RBPJ (Recombination signal binding protein for immunoglobulin kappa J region) in Sus scrofa

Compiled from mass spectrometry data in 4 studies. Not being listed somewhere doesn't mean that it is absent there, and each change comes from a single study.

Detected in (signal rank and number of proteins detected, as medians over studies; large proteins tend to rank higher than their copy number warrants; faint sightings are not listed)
  airway leukocytes | rank 1700 of 2400 (1 study)
  peripheral blood mononuclear cells | rank 1900 of 2800 (1 study)
  anterior pituitary cells | rank 4100 of 6400 (1 study)
  pancreatic ductal organoids | rank 4700 of 8300 (1 study)